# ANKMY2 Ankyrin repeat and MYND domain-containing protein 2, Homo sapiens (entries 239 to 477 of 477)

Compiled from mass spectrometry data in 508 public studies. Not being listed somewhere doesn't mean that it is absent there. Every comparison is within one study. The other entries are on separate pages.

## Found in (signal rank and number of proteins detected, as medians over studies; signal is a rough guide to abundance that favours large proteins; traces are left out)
  KM12C cells | rank 3900 of 6800 (1 study)
  entorhinal cortex | rank 3300 of 4800 (1 study)
  HEK293 cells | rank 4000 of 7300 (19 studies, middle half 3400 to 4800)
  LM3 cells | rank 3400 of 5300 (1 study)
  A549-ACE2 cells | rank 3800 of 6300 (1 study)
  A549 cells | rank 4100 of 7500 (12 studies, middle half 3100 to 4600)
  iPSC-derived myoblasts | rank 3600 of 5700 (1 study)
  DAOY cells | rank 4000 of 7000 (1 study)
  colon mucosa | rank 3300 of 4900 (1 study)
  SW1463 cells | rank 4400 of 8600 (1 study)
  T cells | rank 3400 of 5100 (1 study)
  articular chondrocytes | rank 4100 of 7200 (1 study)
  colorectal cancer organoids | rank 3800 of 6200 (1 study)
  SH-SY5Y cells | rank 4400 of 8400 (9 studies, middle half 3800 to 4500)
  patient-derived tumoroids | rank 3900 of 6600 (1 study)
  HFFF-TERT fibroblasts (Homo sapiens with human cytomegalovirus) | rank 3600 of 5800 (1 study)
  dermal fibroblasts | rank 3800 of 6100 (4 studies, 3300 to 4900)
  SU.86.86 cells | rank 4300 of 7900 (1 study)
  colon cancer cells | rank 3800 of 6100 (1 study)
  perirhinal cortex | rank 3400 of 4900 (1 study)
  interventricular septum | rank 3600 of 5400 (1 study)
  U2OS cells | rank 4200 of 7500 (6 studies, 3600 to 5100)
  pancreatic cancer cells | rank 4100 of 7000 (2 studies, 3200 to 4900)
  lung tumor | rank 4000 of 6800 (2 studies, 3500 to 4600)
  Huh7 cells | rank 4400 of 8200 (5 studies, 3100 to 5400)
  LGG275 astrocytoma cells | rank 3600 of 5300 (1 study)
  A549 cells (Homo sapiens with Simian adenovirus Y25 with Severe acute respiratory syndrome coronavirus 2) | rank 3900 of 6400 (1 study)
  metastatic pancreatic ductal adenocarcinoma tumor | rank 4100 of 7000 (1 study)
  HUVEC | rank 4600 of 8900 (2 studies, 3700 to 5600)
  intestinal epithelial cell monolayers | rank 3600 of 5500 (1 study)
  jejunal enteroids | rank 4000 of 6700 (1 study)
  PC-3 cells | rank 4300 of 7500 (5 studies, 3200 to 5000)
  pancreatic tumor | rank 4500 of 8200 (2 studies, 3900 to 5100)
  Caco-2 cells (Homo sapiens with Severe acute respiratory syndrome coronavirus 2) | rank 3600 of 5200 (3 studies, 2100 to 4400)
  EA.hy926 cells | rank 4400 of 7900 (2 studies, 4300 to 4500)
  OCI-Ly1 cells | rank 4400 of 7900 (1 study)
  leukemic stem/progenitor cells | rank 4400 of 7800 (1 study)
  HUVEC-CS cells | rank 3800 of 5900 (1 study)
  colon organoids | rank 4300 of 7500 (1 study)
  iPSC-derived cardiomyocytes | rank 3900 of 6200 (3 studies, 3400 to 5600)
  MOLT-4 cells | rank 3900 of 6100 (1 study)
  CA1 region of hippocampus | rank 3700 of 5300 (1 study)
  OV81.2 cells | rank 4300 of 7200 (1 study)
  HAP1 cells | rank 4300 of 7100 (9 studies, middle half 3600 to 4400)
  GP2d cells | rank 4000 of 6200 (1 study)
  enteroids | rank 4000 of 6300 (1 study)
  IMR-90 cells | rank 4400 of 7500 (1 study)
  cultured breast cell line | rank 4200 of 6900 (1 study)
  proximal tubular epithelial cells | rank 4100 of 6400 (1 study)
  SIG-M5 cells | rank 3900 of 5800 (1 study)
  SaOS-2 cells | rank 4300 of 7000 (1 study)
  AML cells | rank 4000 of 6200 (2 studies, 3800 to 4200)
  colorectal tumor | rank 4600 of 8000 (2 studies, 3700 to 5500)
  NCI-H2030 cells | rank 4100 of 6200 (1 study)
  placenta barrier model | rank 4300 of 7000 (1 study)
  astrocytes | rank 3900 of 5600 (1 study)
  mobilized peripheral blood CD34+ cells | rank 4700 of 8300 (1 study)
  choroid plexus organoids | rank 4100 of 6300 (1 study)
  EOL-1 cells | rank 4000 of 5900 (1 study)
  pancreatic islets | rank 4300 of 6900 (1 study)
  BT-474 cells | rank 4100 of 6100 (3 studies, 2300 to 4100)
  EGI-1 cells | rank 4000 of 5800 (1 study)
  HepG2 cells | rank 4700 of 8200 (8 studies, middle half 4700 to 4900)
  22Rv1 cells | rank 4100 of 6200 (2 studies, 3300 to 4900)
  MFM223 and MDA-MB-231 cells | rank 4400 of 6900 (1 study)
  skin organoid epidermis | rank 4400 of 7100 (1 study)
  cholangiocytes | rank 4600 of 7500 (1 study)
  EBC-1 cells | rank 4400 of 7100 (1 study)
  PLB-985 cells | rank 4100 of 5900 (1 study)
  luminal progenitor cells | rank 4000 of 5800 (1 study)
  QBI-293 cells | rank 4400 of 7000 (1 study)
  COR-L24 cells | rank 4900 of 8500 (1 study)
  A2780 cells | rank 4600 of 7600 (2 studies, 4400 to 4800)
  thoracic aorta | rank 4400 of 6800 (1 study)
  jejunal enterocytes | rank 4200 of 6200 (1 study)
  LNCaP cells | rank 4300 of 6300 (1 study)
  H1299 cells | rank 4700 of 7500 (2 studies, 4500 to 4800)
  OECM-1 cells | rank 4400 of 6700 (1 study)
  MEG-01 cells | rank 4700 of 7300 (2 studies, 4400 to 5000)
  synovial membrane | rank 4600 of 7000 (1 study)
  LS1034 cells | rank 4900 of 7900 (1 study)
  SK-MEL-2 cells | rank 4500 of 6600 (1 study)
  jejunal mucosa | rank 4500 of 6400 (1 study)
  iPSC-derived macrophages | rank 5400 of 9100 (1 study)
  cultured cancer cells | rank 5100 of 8300 (1 study)
  medulloblastoma | rank 5100 of 8200 (1 study)
  TEX cells | rank 4700 of 6800 (1 study)
  medulloblastoma tumor | rank 5200 of 8300 (1 study)
  renal proximal tubular epithelial cells | rank 5000 of 7500 (1 study)
  Calu-3 cells (Homo sapiens with Severe acute respiratory syndrome coronavirus 2) | rank 5000 of 7400 (3 studies, 3500 to 5100)
  WM239A cells | rank 4900 of 7100 (1 study)
  T-REx-293 cells | rank 5500 of 8900 (1 study)
  renal proximal tubular epithelial cells (Homo sapiens with BK polyomavirus) | rank 5000 of 7500 (1 study)
  MIA PaCa-2 cells | rank 4900 of 7000 (1 study)
  OPM-2 cells | rank 5300 of 8100 (1 study)
  SEM cells | rank 5300 of 8100 (1 study)
  OV231 cells | rank 5000 of 7200 (1 study)
  NCI-H660 cells | rank 5800 of 9500 (1 study)
  brain endothelial cells | rank 5600 of 8500 (1 study)
  lung endothelial cells | rank 5600 of 8500 (1 study)
  liver endothelial cells | rank 5600 of 8400 (1 study)
  head and neck squamous cell carcinoma tumor | rank 5800 of 9200 (1 study)
  aortic endothelial cells | rank 5700 of 8600 (1 study)
  trophectoderm-like cells | rank 5800 of 8600 (1 study)
  HMC3 cells | rank 5700 of 8200 (1 study)
  cardiac endothelial cells | rank 5800 of 8400 (1 study)
  ovarian tumor | rank 6000 of 8900 (1 study)
  kidney endothelial cells | rank 5900 of 8500 (1 study)
  PSN1 cells | rank 6100 of 8900 (1 study)

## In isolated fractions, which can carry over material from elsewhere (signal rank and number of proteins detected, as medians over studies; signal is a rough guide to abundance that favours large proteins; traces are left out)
  cerebral cortex, synaptoneurosomes | rank 1100 of 5400 (1 study)
  fibroblasts, cytosol | rank 1300 of 6100 (1 study)
  fibroblasts, cytosol (Homo sapiens with Murine respirovirus) | rank 1400 of 5900 (1 study)

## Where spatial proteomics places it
  cytosol (UniProt gives cell projection and cilium) | U2OS cells, HEK293 cells, SGBS adipocytes, iNeurons, iPSC-CMs, CFBE41o- cells

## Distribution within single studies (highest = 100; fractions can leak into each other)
  MCF7 cells 100, HCC70 cells 94, HCC1569 cells 80, BT-549 cells 72, down to HCC1954 cells 50
  CAL-51 cells 100, MDA-MB-157 cells 78, MCF7 cells 64, HCC1419 cells 63, down to HCC1143 cells 28
  MDA-MB-468 cells 100, SUM185PE cells 97, MDA-MB-453 cells 80, BT-549 cells 75, down to HCC1599 cells 44
  foreskin fibroblasts 100, embryoid bodies 66, induced pluripotent stem cells 40
  RKO cells 100, induced pluripotent stem cells 52, HT-29 cells 49
  foreskin fibroblasts 100, embryoid bodies 91, embryonic stem cells 57
  PEER cells 100, A3 cells 86, BE-13 cells 74, MOLT-16 cells 70, down to CCRF-SB cells 13
  CAL-33 cells 100, Jurkat cells 77, SK-N-AS cells 58, HEK293T cells 49
  HCT116 cells 100, RPE1 cells 69, HEK293T cells 58, U2OS cells 41
  PH5CH hepatocytes 100, Hep3B cells 90, HLE cells 85, HLF cells 79, down to PLC/PRF/5 cells 26
  K562 cells 100, A431 cells 99, Jurkat cells 76, NCI-H1975 cells 71, down to MCF7 cells 41
  AsPC-1 cells 100, SW1990 cells 81, PANC-1 cells 81, HPAC cells 72, down to MIA PaCa-2 cells 9
  PH5CH-LTm cells 100, PH5CH cells 88, PH5CM-LTb1 cells 80, Hep3B cells 79, down to PLC/PRF/5 cells 23
  fractions of neural stem cells: cytosol 100, whole 87, nucleus 43
  MOLM-16 cells 100, K562 cells 71, NOMO-1 cells 32

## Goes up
  22Rv1 prostate cancer cells vs benign RWPE-1 cells, both in MEM, in human 22Rv1 prostate cancer cells vs human RWPE-1 benign prostate epithelial cells: 2-fold (n=3)
  adrenocortical tumour vs normal adrenal tissue, in adrenal gland tissue from children: 1.7-fold (n=32)
  SARS-CoV-2 infection (24 h) vs mock, in human Calu-3 cells: 1.4-fold (n=3)
  day 25 vs day 0 of differentiation, in human cerebral organoids derived from stem cells: 1.4-fold (n=4)
  day 43 vs day 0 of differentiation, in human cerebral organoids derived from stem cells: 1.5-fold (n=4)
  day 70 vs day 0 of differentiation, in human cerebral organoids derived from stem cells: 1.7-fold (n=4)
  day 120 vs day 0 of differentiation, in human cerebral organoids derived from stem cells: 1.5-fold (n=4)
  cortical organoids (IDMA medium) vs undifferentiated iPSCs, in 10-week cortical organoids differentiated from human induced pluripotent stem cells vs human induced pluripotent stem cells (UCLiOO017-A-1 line): 4.4-fold (n=3)
  cortical organoids (BrainPhys medium) vs undifferentiated iPSCs, in 10-week cortical organoids differentiated from human induced pluripotent stem cells vs human induced pluripotent stem cells (UCLiOO017-A-1 line): 1.9-fold (n=3)
  90 days of differentiation vs undifferentiated stem cells, in human neocortex-derived neuroepithelial stem cell cultures: 1.6-fold (n=3)
  120 days of differentiation vs undifferentiated stem cells, in human neocortex-derived neuroepithelial stem cell cultures: 1.6-fold (n=2)
  embryoid bodies vs iPSCs, in embryoid bodies differentiated from human hi12 iPSCs vs human hi12 induced pluripotent stem cells: 1.6-fold (n=3)
  embryoid body differentiation vs undifferentiated stem cells, in embryoid bodies differentiated from human HS980 embryonic stem cells vs human HS980 embryonic stem cells: 1.6-fold (n=3)
  doxycycline-induced EWSR1-FLI1 knockdown vs untreated, in human EW-22 Ewing sarcoma cells with doxycycline-inducible EWSR1-FLI1 shRNA: 1.6-fold (n=3)
  gefitinib-resistant HCC827/GR vs parental HCC827, in human HCC827 lung adenocarcinoma cells: 3.2-fold (n=3)
  COX6B1 knockout vs wild type, in human HEK293 cells: 1.9-fold (n=3)
  induced hepatocytes vs iPSCs, both control, in induced hepatocytes differentiated from human iPSCs in culture vs human induced pluripotent stem cells: 1.6-fold (n=5)
  day 7 of neuronal induction vs undifferentiated iPSCs, in human iPSC-derived cells carrying doxycycline-inducible NGN2, cultured feeder-free: 2.1-fold (n=3)
  day 14 of neuronal induction vs undifferentiated iPSCs, in human iPSC-derived cells carrying doxycycline-inducible NGN2, cultured feeder-free: 2.2-fold (n=3)
  day 7 of neuronal differentiation vs undifferentiated iPSCs, in human KOLF2.1J iPSCs differentiated into neurons in culture: 1.5-fold (n=5)
  day 10 of neuronal differentiation vs undifferentiated iPSCs, in human KOLF2.1J iPSCs differentiated into neurons in culture: 2.5-fold (n=5)
  day 14 of neuronal differentiation vs undifferentiated iPSCs, in human KOLF2.1J iPSCs differentiated into neurons in culture: 3.2-fold (n=5)
  day 21 of neuronal differentiation vs undifferentiated iPSCs, in human KOLF2.1J iPSCs differentiated into neurons in culture: 3.7-fold (n=5)
  day 28 of neuronal differentiation vs undifferentiated iPSCs, in human KOLF2.1J iPSCs differentiated into neurons in culture: 3-fold (n=5)
  day 4 of differentiation vs day 0 iPSCs, in human Ff-I01 iPSCs differentiated into hepatocyte-like cells in 2D culture: 1.4-fold (n=2)
  day 11 of differentiation vs day 0 iPSCs, in human Ff-I01 iPSCs differentiated into hepatocyte-like cells in 2D culture: 1.5-fold (n=3)
  day 13 of differentiation vs day 0 iPSCs, in human Ff-I01 iPSCs differentiated into hepatocyte-like cells in 2D culture: 1.3-fold (n=3)
  ATP6V1E1 knockdown vs non-targeting control, in lysosomes isolated by Lyso-IP from human K562 CRISPRi cells (total lysosomal extract): 1.4-fold (n=3)
  10 nM R1881 vs ethanol vehicle, in human LNCaP cells grown in charcoal-stripped serum medium: 1.5-fold (n=3)
  day 15 of differentiation vs day 0, wild type, in human LUHMES cells differentiated towards neurons in culture: quantified only in WT day 15 (n=3)
  co-culture with neural progenitor cells vs spheroids alone, in human MCF-7 breast cancer cells FACS-sorted from 3D spheroids: 1.4-fold (n=4)
  long-term estrogen-deprived (LTED) vs parental, both serum-starved and unstimulated, in human MCF7 breast cancer cells: 2.8-fold (n=3)
  long-term estrogen-deprived (LTED) cells in their own estrogen-free medium vs parental cells in normal medium, in human MCF7 breast cancer cells: 4.5-fold (n=3)
  long-term estrogen deprivation vs parental regular medium, in human MCF7 breast cancer cells: 6.9-fold (n=3)
  day 59 duct-like organoids vs day 13 pancreatic progenitors, in pancreatic cells differentiated in vitro from human embryonic stem cell line HUES8: 1.4-fold (n=3)
  PC3 prostate cancer cells vs benign RWPE-1 cells, both in MEM, in human PC3 prostate cancer cells vs human RWPE-1 benign prostate epithelial cells: 6.1-fold (n=3)
  day 8 vs day 0 of neuronal induction, 2D culture, in human ReNcell neural stem cells differentiated into neurons: 1.7-fold (n=2)
  day 18 vs day 0 of neuronal induction, 2D culture, in human ReNcell neural stem cells differentiated into neurons: 1.4-fold (n=2)
  day 3 vs day 0 of neuronal induction, 3D culture, in human ReNcell neural stem cells differentiated into neurons: 1.4-fold (n=2)
  day 8 vs day 0 of neuronal induction, 3D culture, in human ReNcell neural stem cells differentiated into neurons: 1.5-fold (n=2)
  day 18 vs day 0 of neuronal induction, 3D culture, in human ReNcell neural stem cells differentiated into neurons: 1.3-fold (n=2)
  HFrEF without right ventricular dysfunction vs non-failing donor hearts, in right ventricular myocardium of human hearts: 1.9-fold (n=10)
  retinoic acid then retinoic acid plus TPA in 10% FBS for 6 days vs undifferentiated, in human SH-SY5Y neuroblastoma cells: 2.1-fold (n=3)
  retinoic acid then retinoic acid plus TPA in 3% FBS for 6 days vs undifferentiated, in human SH-SY5Y neuroblastoma cells: 2.3-fold (n=3)
  4 days vs 0 min of differentiation, in human pluripotent stem cells differentiating into cerebral organoids: 1.4-fold (n=4)
  8 days vs 0 min of differentiation, in human pluripotent stem cells differentiating into cerebral organoids: 1.6-fold (n=4)
  1 nM R1881 for 14 h vs DMSO, in human VCaP prostate cancer cells after 2 days in hormone-deprived medium: 1.9-fold (n=3)

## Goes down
  osteogenic induction for 14 days vs growth medium (day 0), control shRNA cells, in human ASC/TERT1 adipose-derived mesenchymal stem cells carrying a control shRNA vector: 1.7-fold (n=3)
  EBV infection (2 days) vs uninfected, in primary B cells isolated from human peripheral blood and cultured: 1.9-fold (n=3)
  EBV infection (4 days) vs uninfected, in primary B cells isolated from human peripheral blood and cultured: 5.5-fold (n=3)
  EBV infection (7 days) vs uninfected, in primary B cells isolated from human peripheral blood and cultured: 9.9-fold (n=3)
  EBV infection (14 days) vs uninfected, in primary B cells isolated from human peripheral blood and cultured: 21-fold (n=3)
  EBV infection (28 days) vs uninfected, in primary B cells isolated from human peripheral blood and cultured: 16-fold (n=3)
  c9+FTLD-TDP vs healthy control, in brain tissue from human donors: 2.2-fold (n=10)
  Alzheimer's disease vs control, in sarkosyl-insoluble protein fraction from postmortem human brain: 3.7-fold (n=10)
  covalent PIN1 inhibitor CL41 vs DMSO, in cultured human cells: 1.5-fold (n=2)
  covalent PIN1 inhibitor CL71 vs DMSO, in cultured human cells: 1.4-fold (n=2)
  cysteine vs untreated, in human cultured cells: 1.5-fold (n=3)
  STIL vs FOXJ1-negative epithelium, in laser-microdissected epithelial cells from human fallopian tube lesions and high-grade serous carcinoma: 1.6-fold (n=8)
  invasive carcinoma vs FOXJ1-negative epithelium, in laser-microdissected epithelial cells from human fallopian tube lesions and high-grade serous carcinoma: 1.5-fold (n=6)
  HSV-1 infection 36 h vs 0 h, in human gingival fibroblasts cultured in vitro: 1.5-fold (n=3)
  BRG1 knockout after 8 months vs early time point, in human HCT116 colorectal cancer cells: 1.5-fold (n=2)
  auxin-induced UPF1 depletion (18 h) vs DMSO, in human HCT116 cells with auxin-inducible degron-tagged UPF1: 1.6-fold (n=5)
  auxin-induced UPF1 depletion (24 h) vs DMSO, in human HCT116 cells with auxin-inducible degron-tagged UPF1: 2.3-fold (n=4)
  AAV5 triple transfection (72 h) vs mock transfection, in human FreeStyle 293-F (HEK293) suspension cells: 2.1-fold (n=3)
  doxycycline induction of GFP-TDP-43 wild type vs uninduced, in human HEK-293 cells with a doxycycline-inducible GFP-TDP-43 wild type transgene: 1.5-fold (n=4)
  BI03058451 (1 µM, 24 h) vs DMSO, in human HEK293 cells: 1.4-fold (n=3)
  CC-885 (1 µM, 24 h) vs DMSO, in human HEK293 cells: 1.4-fold (n=3)
  NDUFS2 knockout vs wild type, in human HEK293T cells: 1.7-fold (n=3)
  HCMV infection (72 h) vs mock, in wild-type cells, in human HFF-1 foreskin fibroblasts: 1.5-fold (n=4)
  HCMV infection (72 h) vs mock, in ZAP knockout cells, in human HFF-1 foreskin fibroblasts: 1.8-fold (n=4)
  narciclasine (24 h) vs DMSO, in human HMC3 microglial cells: 2.4-fold (n=3)
  Torin2 (24 h) vs DMSO, in human HMC3 microglial cells: 2.2-fold (n=3)
  PHD2 and GSTP1 double knockout vs control, in human HT29 colorectal cancer cells: 1.5-fold (n=3)
  day 7 vs day 0 of differentiation, in human imBMEP-A immortalized bone marrow erythroid progenitor cells: 2.9-fold (n=8)
  iPSC 201B7 vs parental dermal fibroblasts, in human induced pluripotent stem cells 201B7 vs human dermal fibroblasts HDF1388 in culture: 1.7-fold (n=3)
  passage 0 vs day 17 of differentiation, in human induced pluripotent stem cells differentiated into keratinocytes in culture: 1.6-fold (n=5)
  day 21 of differentiation vs day 0 iPSCs, in human Ff-I01 iPSCs differentiated into hepatocyte-like cells in 2D culture: 1.5-fold (n=3)
  chronic BRAF-inhibitor resistant vs parental, both DMSO-treated, in human K029A melanoma cells: 1.5-fold (n=3)
  PMA vs untreated, in SNORD98-inactivated cells, in human K562 cells with SNORD98 gene inactivated: 1.8-fold (n=4)
  imatinib-resistant ImR vs parental K562, both drug-free, in human K562 chronic myeloid leukemia cells and their imatinib-resistant derivative ImR: 1.8-fold (n=4)
  PUM2 siRNA vs non-targeting siRNA, in human KGN granulosa tumor cells: 1.5-fold (n=3)
  large cell neuroendocrine carcinoma vs adenocarcinoma, in early-stage non-small cell lung cancer tumours: 1.4-fold (n=10)
  TGF-β1 vs untreated, in human LX-2 hepatic stellate cell line lysates: 1.7-fold (n=6)
  day 10 vs day 1 of differentiation, with IGF1, in primary human myotubes differentiated in culture from skeletal muscle myoblasts in serum-free medium: 1.9-fold (n=4)
  day 120 vs day 40 in hSYN1::dTomato+ neurons, in hSYN1::dTomato-positive cells FACS-sorted from telencephalic organoids grown from human H9 dual reporter stem cells: 1.5-fold (n=3)
  PRLX-93936 (500 nM, 10 h) vs DMSO, in human PANC-1 pancreatic cancer cells: 1.5-fold (n=3)
  500 nM brequinar (7 days) vs DMSO, in human PaTu-8902 pancreatic cancer cells: 1.4-fold (n=3)
  5 uM brequinar (7 days) vs DMSO, in human PaTu-8902 pancreatic cancer cells: 2.1-fold (n=3)
  signet ring carcinoma cells vs non-cancerous epithelial cells, in laser-microdissected cells from formalin-fixed prostate tissue of a patient with signet ring cell carcinoma: 3-fold (n=3)
  SW620 vs SW480 cells, in human SW620 colorectal adenocarcinoma cells vs human SW480 colorectal adenocarcinoma cells: 1.4-fold (n=3)
  Semliki Forest virus infection vs mock, in human THP-1 cells: 2.3-fold (n=4)
  MVA infection (12 h) vs mock-infected (12 h), in PMA-differentiated human THP-1 macrophages: 1.4-fold (n=2)
  MVA infection with cytosine arabinoside (12 h) vs mock-infected (12 h), in PMA-differentiated human THP-1 macrophages: 1.3-fold (n=2)
  temozolomide for 21 days vs untreated, in human U251 glioblastoma cells under continuous temozolomide treatment: 1.5-fold (n=5)

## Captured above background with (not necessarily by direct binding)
  FLAG-SPSB1 pull-down vs empty vector pull-down, in anti-FLAG pull-downs from human 293FT cells: quantified only in SPSB1 bait (n=4)
  FLAG-USP19 pull-down vs FLAG-MXRA8 pull-down, in anti-FLAG pull-downs from human HEK293T cells: 3.9-fold (n=4)
  IRE1β-TurboID vs V5-TurboID control, both with DMSO, in streptavidin pull-downs of biotinylated proteins from human HMC-1.2 mast cell leukemia cells expressing IRE1β-TurboID vs streptavidin pull-downs of biotinylated proteins from human HMC-1.2 mast cell leukemia cells expressing V5-TurboID: quantified only in IRE1b DMSO (n=3)
  IRE1β-TurboID vs V5-TurboID control, both with tunicamycin, in streptavidin pull-downs of biotinylated proteins from human HMC-1.2 mast cell leukemia cells expressing IRE1β-TurboID vs streptavidin pull-downs of biotinylated proteins from human HMC-1.2 mast cell leukemia cells expressing V5-TurboID: quantified only in IRE1b TM (n=3)
  GFP-WDR34 full-length pull-down vs GFP alone, in anti-GFP pull-downs from human hTERT-RPE1 WDR34-knockout cells stably expressing GFP-tagged proteins: 3.8-fold (n=2)
  GFP-WDR34 wild type pull-down vs GFP alone, in GFP-Trap pull-downs from human RPE1 WDR34 knockout cells stably expressing GFP-tagged proteins: 3-fold (n=2)

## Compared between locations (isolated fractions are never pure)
  nucleus vs cytosol, resting cells, in Homo sapiens CD4+ T cells: 3.6-fold lower (n=3)
  membrane/organelle fraction vs cytosol, resting cells, in Homo sapiens CD4+ T cells: 2.9-fold lower (n=3)
  fibroblasts vs iPSCs, in Homo sapiens: 2.4-fold higher (n=3)
  foreskin fibroblasts vs HS980 embryonic stem cells, in Homo sapiens: 1.7-fold higher (n=3)
  HepG2 cells vs PH5CH hepatocytes, in Homo sapiens: 2.3-fold lower (n=3)
  nucleus vs whole cell input, in human neural stem cells: 2-fold lower (n=4)
  nucleus vs cytosol, in human neural stem cells: 2.3-fold lower (n=4)
  hSYN1::dTomato+ neurons vs SOX2::EGFP+ progenitors at day 60, in Homo sapiens: 1.4-fold higher (n=3)
  RKO cells vs iPSCs, in Homo sapiens: 1.9-fold higher (n=3)

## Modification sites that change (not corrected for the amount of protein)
  K354 acetylation (Q8IV38): MS-275 (3 µM, 24 h) vs untreated, in human HAP1 cells: 1.5-fold higher (n=3)